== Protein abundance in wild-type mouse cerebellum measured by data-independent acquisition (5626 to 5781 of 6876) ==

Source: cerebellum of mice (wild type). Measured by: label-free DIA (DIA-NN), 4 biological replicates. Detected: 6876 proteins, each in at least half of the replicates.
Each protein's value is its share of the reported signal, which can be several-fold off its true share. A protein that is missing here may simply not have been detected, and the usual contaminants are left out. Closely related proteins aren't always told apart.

{"rank": 5626, "symbol": "Rrs1", "accession": "Q9CYH6", "protein": "Ribosome biogenesis regulatory protein homolog", "amount (ppm)": 7.5, "seen_in": "4/4"}
{"rank": 5627, "symbol": "Slitrk1", "accession": "Q810C1", "protein": "SLIT and NTRK-like protein 1", "amount (ppm)": 7.5, "seen_in": "4/4"}
{"rank": 5628, "symbol": "Lrp8", "accession": "Q924X6", "protein": "Low-density lipoprotein receptor-related protein 8", "amount (ppm)": 7.5, "seen_in": "4/4"}
{"rank": 5629, "symbol": "Smg5", "accession": "Q6ZPY2", "protein": "Nonsense-mediated mRNA decay factor SMG5", "amount (ppm)": 7.5, "seen_in": "4/4"}
{"rank": 5630, "symbol": "Brd9", "accession": "Q3UQU0", "protein": "Bromodomain-containing protein 9", "amount (ppm)": 7.5, "seen_in": "4/4"}
{"rank": 5631, "symbol": "Coq10b", "accession": "Q3THF9", "protein": "Coenzyme Q-binding protein COQ10 homolog B, mitochondrial", "amount (ppm)": 7.5, "seen_in": "4/4"}
{"rank": 5632, "symbol": "Pde10a", "accession": "Q8CA95", "protein": "cAMP and cAMP-inhibited cGMP 3',5'-cyclic phosphodiesterase 10A", "amount (ppm)": 7.5, "seen_in": "4/4"}
{"rank": 5633, "symbol": "Znf346", "accession": "Q9R0B7", "protein": "Zinc finger protein 346", "amount (ppm)": 7.5, "seen_in": "4/4"}
{"rank": 5634, "symbol": "Ing4", "accession": "Q8C0D7", "protein": "Inhibitor of growth protein 4", "amount (ppm)": 7.5, "seen_in": "4/4"}
{"rank": 5635, "symbol": "Dpcd", "accession": "Q8BPA8", "protein": "Protein DPCD", "amount (ppm)": 7.4, "seen_in": "4/4"}
{"rank": 5636, "symbol": "Kpna2", "accession": "P52293", "protein": "Importin subunit alpha-1", "amount (ppm)": 7.4, "seen_in": "4/4"}
{"rank": 5637, "symbol": "Fgfr1op2", "accession": "Q9CRA9", "protein": "FGFR1 oncogene partner 2 homolog", "amount (ppm)": 7.4, "seen_in": "4/4"}
{"rank": 5638, "symbol": "Slitrk2", "accession": "Q810C0", "protein": "SLIT and NTRK-like protein 2", "amount (ppm)": 7.4, "seen_in": "4/4"}
{"rank": 5639, "symbol": "Krit1", "accession": "Q6S5J6", "protein": "Krev interaction trapped protein 1", "amount (ppm)": 7.4, "seen_in": "4/4"}
{"rank": 5640, "symbol": "Khnyn", "accession": "Q80U38", "protein": "Protein KHNYN", "amount (ppm)": 7.4, "seen_in": "4/4"}
{"rank": 5641, "symbol": "Mib2", "accession": "Q8R516", "protein": "E3 ubiquitin-protein ligase MIB2", "amount (ppm)": 7.4, "seen_in": "4/4"}
{"rank": 5642, "symbol": "Stk17b", "accession": "Q8BG48", "protein": "Serine/threonine-protein kinase 17B", "amount (ppm)": 7.4, "seen_in": "4/4"}
{"rank": 5643, "symbol": "Bicd2", "accession": "Q921C5", "protein": "Protein bicaudal D homolog 2", "amount (ppm)": 7.4, "seen_in": "4/4"}
{"rank": 5644, "symbol": "Cdh20", "accession": "Q9Z0M3", "protein": "Cadherin-20", "amount (ppm)": 7.4, "seen_in": "4/4"}
{"rank": 5645, "symbol": "Cnot4", "accession": "Q8BT14", "protein": "CCR4-NOT transcription complex subunit 4", "amount (ppm)": 7.4, "seen_in": "4/4"}
{"rank": 5646, "symbol": "Man1a2", "accession": "P39098", "protein": "Mannosyl-oligosaccharide 1,2-alpha-mannosidase IB", "amount (ppm)": 7.4, "seen_in": "4/4"}
{"rank": 5647, "symbol": "Fam20b", "accession": "Q8VCS3", "protein": "Glycosaminoglycan xylosylkinase", "amount (ppm)": 7.4, "seen_in": "4/4"}
{"rank": 5648, "symbol": "Kctd12b", "accession": "Q8C7J6", "protein": "Potassium channel tetramerisation domain-containing 12b", "amount (ppm)": 7.4, "seen_in": "4/4"}
{"rank": 5649, "symbol": "Hax1", "accession": "O35387", "protein": "HCLS1-associated protein X-1", "amount (ppm)": 7.4, "seen_in": "4/4"}
{"rank": 5650, "symbol": "Cr1l", "accession": "Q64735", "protein": "Complement component receptor 1-like protein", "amount (ppm)": 7.4, "seen_in": "4/4"}
{"rank": 5651, "symbol": "Cyb5d2", "accession": "Q5SSH8", "protein": "Neuferricin", "amount (ppm)": 7.3, "seen_in": "4/4"}
{"rank": 5652, "symbol": "Dnajc17", "accession": "Q91WT4", "protein": "DnaJ homolog subfamily C member 17", "amount (ppm)": 7.3, "seen_in": "4/4"}
{"rank": 5653, "symbol": "Nol9", "accession": "Q3TZX8", "protein": "Polynucleotide 5'-hydroxyl-kinase NOL9", "amount (ppm)": 7.3, "seen_in": "4/4"}
{"rank": 5654, "symbol": "Gtf2h2", "accession": "Q9JIB4", "protein": "General transcription factor IIH subunit 2", "amount (ppm)": 7.3, "seen_in": "4/4"}
{"rank": 5655, "symbol": "Nacc2", "accession": "Q9DCM7", "protein": "Nucleus accumbens-associated protein 2", "amount (ppm)": 7.3, "seen_in": "4/4"}
{"rank": 5656, "symbol": "St8sia5", "accession": "P70126", "protein": "Alpha-2,8-sialyltransferase 8E", "amount (ppm)": 7.3, "seen_in": "4/4"}
{"rank": 5657, "symbol": "Cript", "accession": "O70333", "protein": "Cysteine-rich PDZ-binding protein", "amount (ppm)": 7.3, "seen_in": "4/4"}
{"rank": 5658, "symbol": "Specc1l", "accession": "Q2KN98", "protein": "Cytospin-A", "amount (ppm)": 7.3, "seen_in": "4/4"}
{"rank": 5659, "symbol": "Aldh3b2/Aldh3b1", "accession": "E9Q3E1", "protein": "Aldehyde dehydrogenase family 3 member B2", "amount (ppm)": 7.3, "seen_in": "4/4"}
{"rank": 5660, "symbol": "Snap23", "accession": "O09044", "protein": "Synaptosomal-associated protein 23", "amount (ppm)": 7.3, "seen_in": "4/4"}
{"rank": 5661, "symbol": "Ocln", "accession": "Q61146", "protein": "Occludin", "amount (ppm)": 7.3, "seen_in": "4/4"}
{"rank": 5662, "symbol": "Pold1", "accession": "P52431", "protein": "DNA polymerase delta catalytic subunit", "amount (ppm)": 7.3, "seen_in": "4/4"}
{"rank": 5663, "symbol": "Golim4", "accession": "Q8BXA1", "protein": "Golgi integral membrane protein 4", "amount (ppm)": 7.3, "seen_in": "4/4"}
{"rank": 5664, "symbol": "Slc9a3", "accession": "G3X939", "protein": "Sodium/hydrogen exchanger 3", "amount (ppm)": 7.3, "seen_in": "4/4"}
{"rank": 5665, "symbol": "Msmo1", "accession": "Q9CRA4", "protein": "Methylsterol monooxygenase 1", "amount (ppm)": 7.3, "seen_in": "3/4"}
{"rank": 5666, "symbol": "Galc", "accession": "P54818", "protein": "Galactocerebrosidase", "amount (ppm)": 7.3, "seen_in": "4/4"}
{"rank": 5667, "symbol": "Mocs2", "accession": "Q9Z223", "protein": "Molybdopterin synthase catalytic subunit", "amount (ppm)": 7.3, "seen_in": "4/4"}
{"rank": 5668, "symbol": "Tdrd3", "accession": "Q91W18", "protein": "Tudor domain-containing protein 3", "amount (ppm)": 7.3, "seen_in": "4/4"}
{"rank": 5669, "symbol": "Tbc1d22a", "accession": "Q8R5A6", "protein": "TBC1 domain family member 22A", "amount (ppm)": 7.3, "seen_in": "4/4"}
{"rank": 5670, "symbol": "Bmerb1", "accession": "Q8R1Y2", "protein": "bMERB domain-containing protein 1", "amount (ppm)": 7.3, "seen_in": "4/4"}
{"rank": 5671, "symbol": "Leng1", "accession": "Q9DB98", "protein": "Leukocyte receptor cluster member 1 homolog", "amount (ppm)": 7.2, "seen_in": "4/4"}
{"rank": 5672, "symbol": "Pter", "accession": "Q60866", "protein": "N-acetyltaurine hydrolase", "amount (ppm)": 7.2, "seen_in": "4/4"}
{"rank": 5673, "symbol": "Man1b1", "accession": "A2AJ15", "protein": "Endoplasmic reticulum mannosyl-oligosaccharide 1,2-alpha-mannosidase", "amount (ppm)": 7.2, "seen_in": "4/4"}
{"rank": 5674, "symbol": "Tbl1xr1", "accession": "Q8BHJ5", "protein": "F-box-like/WD repeat-containing protein TBL1XR1", "amount (ppm)": 7.2, "seen_in": "4/4"}
{"rank": 5675, "symbol": "Lcat", "accession": "P16301", "protein": "Phosphatidylcholine-sterol acyltransferase", "amount (ppm)": 7.2, "seen_in": "4/4"}
{"rank": 5676, "symbol": "Fam98c", "accession": "E9PYD1", "protein": "Family with sequence similarity 98, member C", "amount (ppm)": 7.2, "seen_in": "4/4"}
{"rank": 5677, "symbol": "Xk", "accession": "Q9QXY7", "protein": "Endoplasmic reticulum membrane adapter protein XK", "amount (ppm)": 7.2, "seen_in": "4/4"}
{"rank": 5678, "symbol": "Ythdc2", "accession": "B2RR83", "protein": "3'-5' RNA helicase YTHDC2", "amount (ppm)": 7.2, "seen_in": "4/4"}
{"rank": 5679, "symbol": "Mphosph8", "accession": "Q3TYA6", "protein": "M-phase phosphoprotein 8", "amount (ppm)": 7.2, "seen_in": "4/4"}
{"rank": 5680, "symbol": "Aff4", "accession": "Q9ESC8", "protein": "AF4/FMR2 family member 4", "amount (ppm)": 7.2, "seen_in": "4/4"}
{"rank": 5681, "symbol": "Slc25a35", "accession": "Q5SWT3", "protein": "Solute carrier family 25 member 35", "amount (ppm)": 7.2, "seen_in": "4/4"}
{"rank": 5682, "symbol": "Ccdc186", "accession": "Q8C9S4", "protein": "Coiled-coil domain-containing protein 186", "amount (ppm)": 7.2, "seen_in": "4/4"}
{"rank": 5683, "symbol": "Ppp1r3d", "accession": "A2AJW4", "protein": "Protein phosphatase 1 regulatory subunit", "amount (ppm)": 7.2, "seen_in": "4/4"}
{"rank": 5684, "symbol": "Megf8", "accession": "P60882", "protein": "Multiple epidermal growth factor-like domains protein 8", "amount (ppm)": 7.2, "seen_in": "4/4"}
{"rank": 5685, "symbol": "Tmem68", "accession": "Q9D850", "protein": "DGAT1/2-independent enzyme synthesizing storage lipids", "amount (ppm)": 7.2, "seen_in": "4/4"}
{"rank": 5686, "symbol": "Esam", "accession": "Q925F2", "protein": "Endothelial cell-selective adhesion molecule", "amount (ppm)": 7.2, "seen_in": "4/4"}
{"rank": 5687, "symbol": "Ralgps1", "accession": "A2AR50", "protein": "Ras-specific guanine nucleotide-releasing factor RalGPS1", "amount (ppm)": 7.2, "seen_in": "4/4"}
{"rank": 5688, "symbol": "Lrrc8d", "accession": "Q8BGR2", "protein": "Volume-regulated anion channel subunit LRRC8D", "amount (ppm)": 7.2, "seen_in": "4/4"}
{"rank": 5689, "symbol": "Sgf29", "accession": "Q9DA08", "protein": "SAGA-associated factor 29", "amount (ppm)": 7.2, "seen_in": "4/4"}
{"rank": 5690, "symbol": "Epb41l4b", "accession": "Q9JMC8", "protein": "Band 4.1-like protein 4B", "amount (ppm)": 7.2, "seen_in": "4/4"}
{"rank": 5691, "symbol": "Casp9", "accession": "Q8C3Q9", "protein": "Caspase-9", "amount (ppm)": 7.2, "seen_in": "4/4"}
{"rank": 5692, "symbol": "Palld", "accession": "Q9ET54", "protein": "Palladin", "amount (ppm)": 7.1, "seen_in": "4/4"}
{"rank": 5693, "symbol": "Bop1", "accession": "P97452", "protein": "Ribosome biogenesis protein BOP1", "amount (ppm)": 7.1, "seen_in": "4/4"}
{"rank": 5694, "symbol": "Phc3", "accession": "Q8CHP6", "protein": "Polyhomeotic-like protein 3", "amount (ppm)": 7.1, "seen_in": "4/4"}
{"rank": 5695, "symbol": "Zmym3", "accession": "Q9JLM4", "protein": "Zinc finger MYM-type protein 3", "amount (ppm)": 7.1, "seen_in": "4/4"}
{"rank": 5696, "symbol": "Pm20d1", "accession": "Q8C165", "protein": "N-fatty-acyl-amino acid synthase/hydrolase PM20D1", "amount (ppm)": 7.1, "seen_in": "4/4"}
{"rank": 5697, "symbol": "Col6a2", "accession": "Q02788", "protein": "Collagen alpha-2(VI) chain", "amount (ppm)": 7.1, "seen_in": "4/4"}
{"rank": 5698, "symbol": "Yipf5", "accession": "Q9EQQ2", "protein": "Protein YIPF5", "amount (ppm)": 7.1, "seen_in": "4/4"}
{"rank": 5699, "symbol": "Pcdha4/Pcdha7", "accession": "O88689", "protein": "Protocadherin alpha-4", "amount (ppm)": 7.1, "seen_in": "4/4"}
{"rank": 5700, "symbol": "Hdac11", "accession": "Q91WA3", "protein": "Histone deacetylase 11", "amount (ppm)": 7.1, "seen_in": "4/4"}
{"rank": 5701, "symbol": "Sp4", "accession": "Q62445", "protein": "Transcription factor Sp4", "amount (ppm)": 7.1, "seen_in": "4/4"}
{"rank": 5702, "symbol": "Trmt1", "accession": "Q3TX08", "protein": "tRNA (guanine(26)-N(2))-dimethyltransferase", "amount (ppm)": 7.1, "seen_in": "4/4"}
{"rank": 5703, "symbol": "Psme4", "accession": "Q5SSW2", "protein": "Proteasome activator complex subunit 4", "amount (ppm)": 7.1, "seen_in": "4/4"}
{"rank": 5704, "symbol": "Chd8", "accession": "Q09XV5", "protein": "Chromodomain-helicase-DNA-binding protein 8", "amount (ppm)": 7.1, "seen_in": "4/4"}
{"rank": 5705, "symbol": "Med17", "accession": "Q8VCD5", "protein": "Mediator of RNA polymerase II transcription subunit 17", "amount (ppm)": 7.1, "seen_in": "4/4"}
{"rank": 5706, "symbol": "Wls", "accession": "Q6DID7", "protein": "Protein wntless homolog", "amount (ppm)": 7.1, "seen_in": "4/4"}
{"rank": 5707, "symbol": "Zhx3", "accession": "Q8C0Q2", "protein": "Zinc fingers and homeoboxes protein 3", "amount (ppm)": 7.1, "seen_in": "4/4"}
{"rank": 5708, "symbol": "Luzp2", "accession": "Q8BGY3", "protein": "Leucine zipper protein 2", "amount (ppm)": 7.1, "seen_in": "4/4"}
{"rank": 5709, "symbol": "Kif1b", "accession": "Q60575", "protein": "Kinesin-like protein KIF1B", "amount (ppm)": 7.1, "seen_in": "4/4"}
{"rank": 5710, "symbol": "Ppp2r2c", "accession": "Q8BG02", "protein": "Serine/threonine-protein phosphatase 2A 55 kDa regulatory subunit B gamma isoform", "amount (ppm)": 7.1, "seen_in": "4/4"}
{"rank": 5711, "symbol": "Ksr1", "accession": "Q61097", "protein": "Kinase suppressor of Ras 1", "amount (ppm)": 7.1, "seen_in": "4/4"}
{"rank": 5712, "symbol": "Chn1", "accession": "Q91V57", "protein": "N-chimaerin", "amount (ppm)": 7.1, "seen_in": "4/4"}
{"rank": 5713, "symbol": "Ddx18", "accession": "Q8K363", "protein": "ATP-dependent RNA helicase DDX18", "amount (ppm)": 7.1, "seen_in": "4/4"}
{"rank": 5714, "symbol": "Zfp37", "accession": "P17141", "protein": "Zinc finger protein 37", "amount (ppm)": 7.1, "seen_in": "4/4"}
{"rank": 5715, "symbol": "Hgsnat", "accession": "Q3UDW8", "protein": "Heparan-alpha-glucosaminide N-acetyltransferase", "amount (ppm)": 7.1, "seen_in": "4/4"}
{"rank": 5716, "symbol": "Gprasp1", "accession": "Q5U4C1", "protein": "G-protein coupled receptor-associated sorting protein 1", "amount (ppm)": 7.1, "seen_in": "4/4"}
{"rank": 5717, "symbol": "Tmem63c", "accession": "Q8CBX0", "protein": "Osmosensitive cation channel TMEM63C", "amount (ppm)": 7.1, "seen_in": "4/4"}
{"rank": 5718, "symbol": "Zhx2", "accession": "Q8C0C0", "protein": "Zinc fingers and homeoboxes protein 2", "amount (ppm)": 7, "seen_in": "4/4"}
{"rank": 5719, "symbol": "Thnsl2", "accession": "Q80W22", "protein": "Threonine synthase-like 2", "amount (ppm)": 7, "seen_in": "4/4"}
{"rank": 5720, "symbol": "Med23", "accession": "Q80YQ2", "protein": "Mediator of RNA polymerase II transcription subunit 23", "amount (ppm)": 7, "seen_in": "4/4"}
{"rank": 5721, "symbol": "St3gal5", "accession": "O88829", "protein": "Lactosylceramide alpha-2,3-sialyltransferase", "amount (ppm)": 7, "seen_in": "4/4"}
{"rank": 5722, "symbol": "Nme7", "accession": "Q9QXL8", "protein": "Nucleoside diphosphate kinase homolog 7", "amount (ppm)": 7, "seen_in": "4/4"}
{"rank": 5723, "symbol": "Parvb", "accession": "Q9ES46", "protein": "Beta-parvin", "amount (ppm)": 7, "seen_in": "4/4"}
{"rank": 5724, "symbol": "Usp25", "accession": "P57080", "protein": "Ubiquitin carboxyl-terminal hydrolase 25", "amount (ppm)": 7, "seen_in": "4/4"}
{"rank": 5725, "symbol": "Polr2j", "accession": "O08740", "protein": "DNA-directed RNA polymerase II subunit RPB11", "amount (ppm)": 7, "seen_in": "4/4"}
{"rank": 5726, "symbol": "Lonrf2", "accession": "F6ZE64", "protein": "LON peptidase N-terminal domain and ring finger 2", "amount (ppm)": 7, "seen_in": "4/4"}
{"rank": 5727, "symbol": "Ca10", "accession": "P61215", "protein": "Carbonic anhydrase-related protein 10", "amount (ppm)": 7, "seen_in": "4/4"}
{"rank": 5728, "symbol": "Rusc1", "accession": "Q8BG26", "protein": "AP-4 complex accessory subunit RUSC1", "amount (ppm)": 7, "seen_in": "4/4"}
{"rank": 5729, "symbol": "Cblb", "accession": "Q3TTA7", "protein": "E3 ubiquitin-protein ligase CBL-B", "amount (ppm)": 7, "seen_in": "4/4"}
{"rank": 5730, "symbol": "Nol4l", "accession": "Q6DIB4", "protein": "Nucleolar protein 4-like", "amount (ppm)": 7, "seen_in": "4/4"}
{"rank": 5731, "symbol": "Cachd1", "accession": "Q6PDJ1", "protein": "VWFA and cache domain-containing protein 1", "amount (ppm)": 7, "seen_in": "4/4"}
{"rank": 5732, "symbol": "Osbpl7", "accession": "A2A716", "protein": "Oxysterol-binding protein", "amount (ppm)": 7, "seen_in": "4/4"}
{"rank": 5733, "symbol": "Ddx27", "accession": "Q921N6", "protein": "Probable ATP-dependent RNA helicase DDX27", "amount (ppm)": 7, "seen_in": "4/4"}
{"rank": 5734, "symbol": "Bloc1s5", "accession": "Q8R015", "protein": "Biogenesis of lysosome-related organelles complex 1 subunit 5", "amount (ppm)": 7, "seen_in": "4/4"}
{"rank": 5735, "symbol": "Enpp1", "accession": "P06802", "protein": "Ectonucleotide pyrophosphatase/phosphodiesterase family member 1", "amount (ppm)": 7, "seen_in": "4/4"}
{"rank": 5736, "symbol": "Jph4", "accession": "Q80WT0", "protein": "Junctophilin-4", "amount (ppm)": 7, "seen_in": "4/4"}
{"rank": 5737, "symbol": "Rngtt", "accession": "O55236", "protein": "mRNA-capping enzyme", "amount (ppm)": 7, "seen_in": "4/4"}
{"rank": 5738, "symbol": "Elp6", "accession": "Q8BK75", "protein": "Elongator complex protein 6", "amount (ppm)": 6.9, "seen_in": "4/4"}
{"rank": 5739, "symbol": "Gemin5", "accession": "Q8BX17", "protein": "Gem-associated protein 5", "amount (ppm)": 6.9, "seen_in": "4/4"}
{"rank": 5740, "symbol": "Tox4", "accession": "Q8BU11", "protein": "TOX high mobility group box family member 4", "amount (ppm)": 6.9, "seen_in": "4/4"}
{"rank": 5741, "symbol": "Xkr4", "accession": "Q5GH67", "protein": "XK-related protein 4", "amount (ppm)": 6.9, "seen_in": "4/4"}
{"rank": 5742, "symbol": "Myo10", "accession": "F8VQB6", "protein": "Unconventional myosin-X", "amount (ppm)": 6.9, "seen_in": "4/4"}
{"rank": 5743, "symbol": "Znf592", "accession": "Q8BHZ4", "protein": "Zinc finger protein 592", "amount (ppm)": 6.9, "seen_in": "4/4"}
{"rank": 5744, "symbol": "Polr1d", "accession": "P97304", "protein": "DNA-directed RNA polymerases I and III subunit RPAC2", "amount (ppm)": 6.9, "seen_in": "4/4"}
{"rank": 5745, "symbol": "Cnot6l", "accession": "Q8VEG6", "protein": "CCR4-NOT transcription complex subunit 6-like", "amount (ppm)": 6.9, "seen_in": "4/4"}
{"rank": 5746, "symbol": "Foxj3", "accession": "Q8BUR3", "protein": "Forkhead box protein J3", "amount (ppm)": 6.9, "seen_in": "4/4"}
{"rank": 5747, "symbol": "Tnip1", "accession": "Q9WUU8", "protein": "TNFAIP3-interacting protein 1", "amount (ppm)": 6.9, "seen_in": "4/4"}
{"rank": 5748, "symbol": "Capn7", "accession": "Q9R1S8", "protein": "Calpain-7", "amount (ppm)": 6.9, "seen_in": "4/4"}
{"rank": 5749, "symbol": "Abhd5", "accession": "Q9DBL9", "protein": "1-acylglycerol-3-phosphate O-acyltransferase ABHD5", "amount (ppm)": 6.9, "seen_in": "4/4"}
{"rank": 5750, "symbol": "Serf2", "accession": "P84102", "protein": "Small EDRK-rich factor 2", "amount (ppm)": 6.9, "seen_in": "4/4"}
{"rank": 5751, "symbol": "Mest", "accession": "Q07646", "protein": "Mesoderm-specific transcript protein", "amount (ppm)": 6.9, "seen_in": "4/4"}
{"rank": 5752, "symbol": "Ncoa6", "accession": "Q9JL19", "protein": "Nuclear receptor coactivator 6", "amount (ppm)": 6.9, "seen_in": "4/4"}
{"rank": 5753, "symbol": "Emg1", "accession": "O35130", "protein": "Ribosomal RNA small subunit methyltransferase NEP1", "amount (ppm)": 6.9, "seen_in": "4/4"}
{"rank": 5754, "symbol": "Josd2", "accession": "Q9CR30", "protein": "Josephin-2", "amount (ppm)": 6.9, "seen_in": "4/4"}
{"rank": 5755, "symbol": "Washc3", "accession": "Q9CR27", "protein": "WASH complex subunit 3", "amount (ppm)": 6.9, "seen_in": "4/4"}
{"rank": 5756, "symbol": "Ipo11", "accession": "Q8K2V6", "protein": "Importin-11", "amount (ppm)": 6.9, "seen_in": "4/4"}
{"rank": 5757, "symbol": "Ulk1", "accession": "O70405", "protein": "Serine/threonine-protein kinase ULK1", "amount (ppm)": 6.9, "seen_in": "4/4"}
{"rank": 5758, "symbol": "Ftsj3", "accession": "Q9DBE9", "protein": "pre-rRNA 2'-O-ribose RNA methyltransferase FTSJ3", "amount (ppm)": 6.9, "seen_in": "3/4"}
{"rank": 5759, "symbol": "Nbr1", "accession": "P97432", "protein": "Next to BRCA1 gene 1 protein", "amount (ppm)": 6.8, "seen_in": "4/4"}
{"rank": 5760, "symbol": "Tspan14", "accession": "Q8QZY6", "protein": "Tetraspanin-14", "amount (ppm)": 6.8, "seen_in": "4/4"}
{"rank": 5761, "symbol": "Hira", "accession": "Q61666", "protein": "Protein HIRA", "amount (ppm)": 6.8, "seen_in": "4/4"}
{"rank": 5762, "symbol": "Eif4e2", "accession": "Q8BMB3", "protein": "Eukaryotic translation initiation factor 4E type 2", "amount (ppm)": 6.8, "seen_in": "4/4"}
{"rank": 5763, "symbol": "Zc3h13", "accession": "E9Q784", "protein": "Zinc finger CCCH domain-containing protein 13", "amount (ppm)": 6.8, "seen_in": "4/4"}
{"rank": 5764, "symbol": "Mcm3ap", "accession": "Q9WUU9", "protein": "Germinal-center associated nuclear protein", "amount (ppm)": 6.8, "seen_in": "4/4"}
{"rank": 5765, "symbol": "Clec16a", "accession": "Q80U30", "protein": "Protein CLEC16A", "amount (ppm)": 6.8, "seen_in": "4/4"}
{"rank": 5766, "symbol": "Nectin3", "accession": "Q9JLB9", "protein": "Nectin-3", "amount (ppm)": 6.8, "seen_in": "4/4"}
{"rank": 5767, "symbol": "Kif3c", "accession": "O35066", "protein": "Kinesin-like protein KIF3C", "amount (ppm)": 6.8, "seen_in": "4/4"}
{"rank": 5768, "symbol": "Slc4a1", "accession": "P04919", "protein": "Band 3 anion transport protein", "amount (ppm)": 6.8, "seen_in": "4/4"}
{"rank": 5769, "symbol": "Tarbp2", "accession": "P97473", "protein": "RISC-loading complex subunit TARBP2", "amount (ppm)": 6.8, "seen_in": "4/4"}
{"rank": 5770, "symbol": "Rasgrf1", "accession": "P27671", "protein": "Ras-specific guanine nucleotide-releasing factor 1", "amount (ppm)": 6.8, "seen_in": "4/4"}
{"rank": 5771, "symbol": "Sult1a1", "accession": "P52840", "protein": "Sulfotransferase 1A1", "amount (ppm)": 6.8, "seen_in": "3/4"}
{"rank": 5772, "symbol": "Nol4", "accession": "P60954", "protein": "Nucleolar protein 4", "amount (ppm)": 6.8, "seen_in": "4/4"}
{"rank": 5773, "symbol": "Gfm2", "accession": "Q8R2Q4", "protein": "Ribosome-releasing factor 2, mitochondrial", "amount (ppm)": 6.8, "seen_in": "4/4"}
{"rank": 5774, "symbol": "Rlig1", "accession": "Q8BHN7", "protein": "RNA ligase 1", "amount (ppm)": 6.8, "seen_in": "4/4"}
{"rank": 5775, "symbol": "Prr12", "accession": "E9PYL2", "protein": "Proline-rich protein 12", "amount (ppm)": 6.8, "seen_in": "4/4"}
{"rank": 5776, "symbol": "Sqle", "accession": "P52019", "protein": "Squalene monooxygenase", "amount (ppm)": 6.8, "seen_in": "4/4"}
{"rank": 5777, "symbol": "Atn1", "accession": "O35126", "protein": "Atrophin-1", "amount (ppm)": 6.8, "seen_in": "4/4"}
{"rank": 5778, "symbol": "Pcid2", "accession": "Q8BFV2", "protein": "PCI domain-containing protein 2", "amount (ppm)": 6.8, "seen_in": "4/4"}
{"rank": 5779, "symbol": "Mapk8ip2", "accession": "Q9ERE9", "protein": "C-Jun-amino-terminal kinase-interacting protein 2", "amount (ppm)": 6.7, "seen_in": "4/4"}
{"rank": 5780, "symbol": "Slc30a3", "accession": "P97441", "protein": "Probable proton-coupled zinc antiporter SLC30A3", "amount (ppm)": 6.7, "seen_in": "4/4"}
{"rank": 5781, "symbol": "Spg21", "accession": "Q9CQC8", "protein": "Maspardin", "amount (ppm)": 6.7, "seen_in": "4/4"}